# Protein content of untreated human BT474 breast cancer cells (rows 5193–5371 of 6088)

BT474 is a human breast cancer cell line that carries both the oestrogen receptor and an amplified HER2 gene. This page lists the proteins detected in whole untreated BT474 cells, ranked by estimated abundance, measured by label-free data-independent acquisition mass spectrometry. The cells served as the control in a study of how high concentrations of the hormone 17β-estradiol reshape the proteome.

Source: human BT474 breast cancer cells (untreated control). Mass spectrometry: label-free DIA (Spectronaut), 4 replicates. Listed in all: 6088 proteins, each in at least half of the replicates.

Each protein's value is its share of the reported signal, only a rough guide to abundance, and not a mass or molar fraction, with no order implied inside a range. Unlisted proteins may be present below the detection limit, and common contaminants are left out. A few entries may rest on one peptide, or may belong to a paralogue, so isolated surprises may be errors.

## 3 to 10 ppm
- ABRAXAS1 – BRCA1-A complex subunit Abraxas 1
- ACBD7 – Acyl-CoA-binding domain-containing protein 7
- ACSM3 – Acyl-coenzyme A synthetase ACSM3, mitochondrial
- ACTR5 – Actin-related protein 5
- AMBRA1 – Activating molecule in BECN1-regulated autophagy protein 1
- AP5Z1 – AP-5 complex subunit zeta-1
- AR – Androgen receptor
- ASB6 – Ankyrin repeat and SOCS box protein 6
- ASDURF – ASNSD1 upstream open reading frame protein
- ATP7A – Copper-transporting ATPase 1
- BCKDK – Branched-chain alpha-ketoacid dehydrogenase kinase
- BPNT2 – Golgi-resident adenosine 3',5'-bisphosphate 3'-phosphatase
- C1orf43 – Protein C1orf43
- C2orf69 – Mitochondrial protein C2orf69
- C7orf25 – UPF0415 protein C7orf25
- CARNMT1 – Carnosine N-methyltransferase
- CCM2 – Cerebral cavernous malformations 2 protein
- CDCA2 – Cell division cycle-associated protein 2
- CDK16 – Cyclin-dependent kinase 16
- CEP192 – Centrosomal protein of 192 kDa
- CLCN3/CLCN4/CLCN5 – H(+)/Cl(-) exchange transporter 3
- CLN3 – Battenin
- CNNM3 – Metal transporter CNNM3
- CRACDL – CRACD-like protein
- CRCP – DNA-directed RNA polymerase III subunit RPC9
- DAGLB – Diacylglycerol lipase-beta
- DCAF13 – DDB1- and CUL4-associated factor 13
- DESI1 – Desumoylating isopeptidase 1
- DIMT1 – Dimethyladenosine transferase
- DMXL2 – DmX-like protein 2
- DNTTIP2 – Deoxynucleotidyltransferase terminal-interacting protein 2
- DOCK9 – Dedicator of cytokinesis protein 9
- DPH2 – 2-(3-amino-3-carboxypropyl)histidine synthase subunit 2
- EHF – ETS homologous factor
- ELP5 – Elongator complex protein 5
- ENPP4 – Bis(5'-adenosyl)-triphosphatase ENPP4
- ENTPD5 – Nucleoside diphosphate phosphatase ENTPD5
- ENTR1 – Endosome-associated-trafficking regulator 1
- ERBB3 – Receptor tyrosine-protein kinase erbB-3
- ESCO1 – N-acetyltransferase ESCO1
- EYA3 – Protein phosphatase EYA3
- FAM111A – Serine protease FAM111A
- FAM120B – Constitutive coactivator of peroxisome proliferator-activated receptor gamma
- FAM83E – Protein FAM83E
- FBLIM1 – Filamin-binding LIM protein 1
- FBXL12 – F-box/LRR-repeat protein 12
- FBXL19 – F-box/LRR-repeat protein 19
- FBXO28 – F-box only protein 28
- FBXO42 – F-box only protein 42
- FHL3 – Four and a half LIM domains protein 3
- FRMD8P1 – Putative FERM domain-containing protein FRMD8P1
- GMIP – GEM-interacting protein
- GNAQ – Guanine nucleotide-binding protein G(q) subunit alpha
- GNL3L – Guanine nucleotide-binding protein-like 3-like protein
- GOLT1B – Vesicle transport protein GOT1B
- GTF2IRD2B/GTF2IRD2 – General transcription factor II-I repeat domain-containing protein 2B
- GUF1 – Translation factor GUF1, mitochondrial
- HAUS6 – HAUS augmin-like complex subunit 6
- HEXIM2 – Protein HEXIM2
- HMGN3 – High mobility group nucleosome-binding domain-containing protein 3
- INIP – SOSS complex subunit C
- INO80E – INO80 complex subunit E
- IRX2 – Iroquois-class homeodomain protein IRX-2
- ISCA1 – Iron-sulfur cluster assembly 1 homolog, mitochondrial
- JOSD2 – Josephin-2
- KIAA1143 – Uncharacterized protein KIAA1143
- KMT2D – Histone-lysine N-methyltransferase 2D
- L1RE1 – LINE-1 retrotransposable element ORF1 protein
- LIN54 – Protein lin-54 homolog
- LPIN1 – Phosphatidate phosphatase LPIN1
- LRCH1 – Leucine-rich repeat and calponin homology domain-containing protein 1
- LYSMD2/LYSMD1 – LysM and putative peptidoglycan-binding domain-containing protein 2
- MAML1 – Mastermind-like protein 1
- MAN1B1 – Endoplasmic reticulum mannosyl-oligosaccharide 1,2-alpha-mannosidase
- MCRS1 – Microspherule protein 1
- MED11 – Mediator of RNA polymerase II transcription subunit 11
- MED13L – Mediator of RNA polymerase II transcription subunit 13-like
- MIB1 – E3 ubiquitin-protein ligase MIB1
- MICU1 – Calcium uptake protein 1, mitochondrial
- MOB2 – MOB kinase activator 2
- MT-CO2 – Cytochrome c oxidase subunit 2
- MTG1 – Mitochondrial ribosome-associated GTPase 1
- MTIF3 – Translation initiation factor IF-3, mitochondrial
- MUC1 – Mucin-1
- MUC5B – Mucin-5B
- MUL1 – Mitochondrial ubiquitin ligase activator of NFKB 1
- NADK – NAD kinase
- NDUFAF4 – NADH dehydrogenase [ubiquinone] 1 alpha subcomplex assembly factor 4
- NFKBIL1 – NF-kappa-B inhibitor-like protein 1
- NFX1 – Transcriptional repressor NF-X1
- NFXL1 – NF-X1-type zinc finger protein NFXL1
- NFYA – Nuclear transcription factor Y subunit alpha
- NOL4L – Nucleolar protein 4-like
- NOM1 – Nucleolar MIF4G domain-containing protein 1
- NOP10 – H/ACA ribonucleoprotein complex subunit 3
- NPC1 – NPC intracellular cholesterol transporter 1
- NSMCE2 – E3 SUMO-protein ligase NSE2
- NUP42 – Nucleoporin NUP42
- ORMDL3 – ORM1-like protein 3
- OSGEPL1 – tRNA N6-adenosine threonylcarbamoyltransferase, mitochondrial
- OXLD1 – Oxidoreductase-like domain-containing protein 1
- PAFAH2 – Platelet-activating factor acetylhydrolase 2, cytoplasmic
- PAN2 – PAN2-PAN3 deadenylation complex catalytic subunit PAN2
- PANK1 – Pantothenate kinase 1
- PARS2 – Probable proline--tRNA ligase, mitochondrial
- PCGF3 – Polycomb group RING finger protein 3
- PEX1 – Peroxisomal ATPase PEX1
- PHYH – Phytanoyl-CoA dioxygenase, peroxisomal
- PKIB – cAMP-dependent protein kinase inhibitor beta
- PLCD4 – 1-phosphatidylinositol 4,5-bisphosphate phosphodiesterase delta-4
- PLEKHG3 – Pleckstrin homology domain-containing family G member 3
- PMM1 – Phosphomannomutase 1
- POFUT2 – GDP-fucose protein O-fucosyltransferase 2
- POLR3K – DNA-directed RNA polymerase III subunit RPC10
- POU2F2/POU2F1/POU2F3 – POU domain, class 2, transcription factor 2
- PRKAA2 – 5'-AMP-activated protein kinase catalytic subunit alpha-2
- PRKAR2B – cAMP-dependent protein kinase type II-beta regulatory subunit
- PRMT7 – Protein arginine N-methyltransferase 7
- PRR11 – Proline-rich protein 11
- PSMB10 – Proteasome subunit beta type-10
- PUS7L – Pseudouridylate synthase PUS7L
- R3HCC1 – R3H and coiled-coil domain-containing protein 1
- RAB2B – Ras-related protein Rab-2B
- RAPGEF1 – Rap guanine nucleotide exchange factor 1
- RDH13 – Retinol dehydrogenase 13
- RECQL4 – ATP-dependent DNA helicase Q4
- REEP4 – Receptor expression-enhancing protein 4
- RETREG2 – Reticulophagy regulator 2
- RIPOR1 – Rho family-interacting cell polarization regulator 1
- RMI1 – RecQ-mediated genome instability protein 1
- RPS19BP1 – Active regulator of SIRT1
- RPS6KA6 – Ribosomal protein S6 kinase alpha-6
- RSF1 – Remodeling and spacing factor 1
- SCD – Stearoyl-CoA desaturase
- SECISBP2L – Selenocysteine insertion sequence-binding protein 2-like
- SENP1 – Sentrin-specific protease 1
- SH3BP2 – SH3 domain-binding protein 2
- SH3BP5L – SH3 domain-binding protein 5-like
- SHKBP1 – SH3KBP1-binding protein 1
- SLC25A4 – ADP/ATP translocase 1
- SLC29A1 – Equilibrative nucleoside transporter 1
- SLC44A1 – Choline transporter-like protein 1
- SMPDL3A – Cyclic GMP-AMP phosphodiesterase SMPDL3A
- SNX18 – Sorting nexin-18
- SP1 – Transcription factor Sp1
- SRFBP1 – Serum response factor-binding protein 1
- SRGAP1 – SLIT-ROBO Rho GTPase-activating protein 1
- STT3B – Dolichyl-diphosphooligosaccharide--protein glycosyltransferase subunit STT3B
- STX4 – Syntaxin-4
- STYX – Serine/threonine/tyrosine-interacting protein
- SULT1A3/SULT1A4 – Sulfotransferase 1A3
- SUMF1 – Formylglycine-generating enzyme
- TADA1 – Transcriptional adapter 1
- TAF4 – Transcription initiation factor TFIID subunit 4
- TAF5L – TAF5-like RNA polymerase II p300/CBP-associated factor-associated factor 65 kDa subunit 5L
- TARS3 – Threonine--tRNA ligase 2, cytoplasmic
- TBC1D8B – TBC1 domain family member 8B
- TFAP2A/TFAP2E/TFAP2B – Transcription factor AP-2-alpha
- TFAP2C – Transcription factor AP-2 gamma
- TMF1 – TATA element modulatory factor
- TOR2A – Torsin-2A
- TPM2 – Tropomyosin beta chain
- TRAF3IP2 – E3 ubiquitin ligase TRAF3IP2
- TRAF4 – TNF receptor-associated factor 4
- TRIM27 – Zinc finger protein RFP
- TTF1 – Transcription termination factor 1
- TUT1 – Speckle targeted PIP5K1A-regulated poly(A) polymerase
- UBOX5 – RING finger protein 37
- VEZF1 – Vascular endothelial zinc finger 1
- VKORC1L1 – Vitamin K epoxide reductase complex subunit 1-like protein 1
- VMA22 – Vacuolar ATPase assembly protein VMA22
- VPS13B – Intermembrane lipid transfer protein VPS13B
- WDR24 – GATOR2 complex protein WDR24
- WEE1 – Wee1-like protein kinase
- XRCC4 – DNA repair protein XRCC4
- YJU2 – Splicing factor YJU2
- ZBTB2 – Zinc finger and BTB domain-containing protein 2
- ZBTB7A – Zinc finger and BTB domain-containing protein 7A
- ZNF627 – Zinc finger protein 627